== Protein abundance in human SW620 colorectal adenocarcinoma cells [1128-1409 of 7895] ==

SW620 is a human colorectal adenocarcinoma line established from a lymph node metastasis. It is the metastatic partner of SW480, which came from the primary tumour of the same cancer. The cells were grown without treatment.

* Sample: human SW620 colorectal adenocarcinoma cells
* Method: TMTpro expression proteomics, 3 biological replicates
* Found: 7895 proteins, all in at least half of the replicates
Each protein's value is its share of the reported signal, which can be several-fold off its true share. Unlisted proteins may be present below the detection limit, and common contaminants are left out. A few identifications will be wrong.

* MYL6  0.019%
* ERP29  0.019%
* NUP107  0.019%
* HACD3  0.019%
* PCNP  0.019%
* S100A11  0.019%
* FAM120A  0.019%
* ATP5F1E  0.019%
* THUMPD1  0.019%
* HBS1L  0.019%
* XPO7  0.019%
* IGF2BP3  0.019%
* UTP14A  0.019%
* NDUFAF2  0.019%
* BLMH  0.019%
* SLC25A24  0.019%
* DDX47  0.018%
* PAFAH1B2  0.018%
* PDHB  0.018%
* CYRIB  0.018%
* PKP3  0.018%
* ARFGAP1  0.018%
* SUCLA2  0.018%
* UQCRB  0.018%
* PCYOX1  0.018%
* ATG3  0.018%
* DHX16  0.018%
* AP3D1  0.018%
* UBE2M  0.018%
* RRP1B  0.018%
* HEXA  0.018%
* DCXR  0.018%
* BUD31  0.018%
* MRPS22  0.018%
* SRRM2  0.018%
* DDX54  0.018%
* PDXK  0.018%
* NUDT4  0.018%
* SMAP  0.018%
* MTDH  0.018%
* MRE11  0.018%
* EXOSC10  0.018%
* ESF1  0.018%
* VAC14  0.018%
* NPLOC4  0.018%
* ATP1B3  0.018%
* RIF1  0.018%
* PFKL  0.018%
* SLC2A1  0.018%
* SLTM  0.018%
* TRMT10C  0.018%
* AIP  0.018%
* RPAP3  0.018%
* FAM98B  0.018%
* GORASP2  0.018%
* PRRC2A  0.018%
* GRK2  0.018%
* U2SURP  0.018%
* HSPA12A  0.018%
* UTP11  0.018%
* ATP5PB  0.018%
* ERC1  0.018%
* GTF2F2  0.018%
* AASDHPPT  0.018%
* SNX2  0.018%
* PDCD5  0.018%
* SLC16A1  0.018%
* RPL27  0.017%
* RPS15A  0.017%
* DUT  0.017%
* EIF2AK2  0.017%
* CBX1  0.017%
* ESYT2  0.017%
* NACA  0.017%
* NUP214  0.017%
* DHX38  0.017%
* GTF3C1  0.017%
* SRM  0.017%
* SWAP70  0.017%
* CUL5  0.017%
* AP2M1  0.017%
* CEBPZ  0.017%
* SH3BGRL3  0.017%
* HNRNPH3  0.017%
* GIGYF2  0.017%
* SNX6  0.017%
* NUP160  0.017%
* ERLIN2  0.017%
* LIG1  0.017%
* UTP15  0.017%
* CKAP4  0.017%
* TOMM20  0.017%
* HMOX2  0.017%
* LIN7C  0.017%
* BIN1  0.017%
* DECR1  0.017%
* GOLGA3  0.017%
* ZC3H14  0.017%
* FAM136A  0.017%
* CDV3  0.017%
* AKR7A2  0.017%
* CAPZA1  0.017%
* ACSL3  0.017%
* YTHDF2  0.017%
* WDR12  0.017%
* SRSF10  0.017%
* OSBPL3  0.017%
* RPLP2  0.017%
* CPSF7  0.017%
* CLINT1  0.017%
* RCC1  0.017%
* MBD3  0.017%
* DNAJC3  0.017%
* SAMM50  0.017%
* PTPA  0.017%
* DTYMK  0.017%
* SEC61A1  0.017%
* CYFIP1  0.017%
* JUP  0.017%
* EXOC4  0.017%
* PRPSAP2  0.017%
* SRSF5  0.017%
* GTF2F1  0.017%
* RPL27A  0.017%
* UFL1  0.017%
* NCAPG  0.017%
* HSPA2  0.017%
* SQOR  0.017%
* KPNA2  0.017%
* PRPF3  0.017%
* PHYHIPL  0.017%
* PFKM  0.016%
* PPME1  0.016%
* AP2B1  0.016%
* GRIPAP1  0.016%
* PSMB5  0.016%
* SLC25A10  0.016%
* CD9  0.016%
* VSNL1  0.016%
* PSMB7  0.016%
* DSG2  0.016%
* UBE3A  0.016%
* GNPDA1  0.016%
* MBNL1  0.016%
* BOP1  0.016%
* TSNAX  0.016%
* PSMG1  0.016%
* ATRX  0.016%
* ZNF207  0.016%
* SCRIB  0.016%
* TOMM40  0.016%
* RBM26  0.016%
* GNAI2  0.016%
* CLPX  0.016%
* IGF2BP2  0.016%
* SYMPK  0.016%
* EIF4E  0.016%
* PPP1R7  0.016%
* LSM4  0.016%
* POLA1  0.016%
* PDHX  0.016%
* PMPCA  0.016%
* MRPS27  0.016%
* AGL  0.016%
* SKIC8  0.016%
* PSME3  0.016%
* NCAPH  0.016%
* PAFAH1B3  0.016%
* FXR2  0.016%
* TSN  0.016%
* ARHGEF2  0.016%
* TKFC  0.016%
* TIMM50  0.016%
* KRR1  0.016%
* MRPL58  0.016%
* SH3BGRL  0.016%
* CSK  0.016%
* BLVRA  0.016%
* UCHL5  0.016%
* RAB8A  0.016%
* OGA  0.016%
* DNAJC9  0.016%
* DYNLL1  0.016%
* CBFB  0.016%
* DRG1  0.016%
* CPNE1  0.016%
* NAPA  0.016%
* NCBP1  0.016%
* FNBP1L  0.016%
* GBE1  0.016%
* PRPF31  0.016%
* DDX24  0.016%
* LSM6  0.016%
* HDAC1  0.016%
* APRT  0.016%
* MRPS9  0.016%
* SNX9  0.016%
* PRPS2  0.016%
* YTHDF3  0.016%
* PSMF1  0.016%
* WDR36  0.016%
* CTR9  0.016%
* HADH  0.016%
* HMBS  0.016%
* FAU  0.015%
* SACM1L  0.015%
* RRS1  0.015%
* NSDHL  0.015%
* AIFM2  0.015%
* RPRD1B  0.015%
* RDH11  0.015%
* UTP20  0.015%
* MSI2  0.015%
* PLRG1  0.015%
* ABCF2  0.015%
* COPZ1  0.015%
* NOC2L  0.015%
* NUP50  0.015%
* NIPSNAP1  0.015%
* SRSF11  0.015%
* AP3B1  0.015%
* UBXN7  0.015%
* PRPF4  0.015%
* MAPK1  0.015%
* CPSF1  0.015%
* TRIR  0.015%
* ESRP1  0.015%
* MRPL17  0.015%
* STK24  0.015%
* RNF40  0.015%
* RAB1A  0.015%
* COPS5  0.015%
* ADI1  0.015%
* CHERP  0.015%
* AMPD2  0.015%
* DARS2  0.015%
* MRPS2  0.015%
* AHCYL1  0.015%
* KDM1A  0.015%
* EMC1  0.015%
* PUS7  0.015%
* LMAN2  0.015%
* AGK  0.015%
* GNL2  0.015%
* EHD4  0.015%
* UNC45A  0.015%
* PRP4K  0.015%
* DBNL  0.015%
* UBE2V1  0.015%
* VPS4A  0.015%
* PIN4  0.015%
* PPIE  0.015%
* NT5C3A  0.015%
* ZMPSTE24  0.015%
* PHPT1  0.015%
* RNMT  0.015%
* WDHD1  0.015%
* WDR70  0.015%
* L1RE1  0.015%
* MRPL15  0.015%
* INTS13  0.015%
* MAD1L1  0.015%
* PCYT1A  0.015%
* TIPRL  0.015%
* PITPNB  0.015%
* UTP4  0.015%
* DOCK7  0.015%
* RANBP3  0.014%
* KIF2A  0.014%
* PPAN  0.014%
* NMT1  0.014%
* PACSIN2  0.014%
* PSMB6  0.014%
* ATXN10  0.014%
* SEC22B  0.014%
* KIF2C  0.014%
* SAFB2  0.014%
* HIP1  0.014%
* SNX12  0.014%
* PPA2  0.014%
* SMNDC1  0.014%
* TBL1XR1  0.014%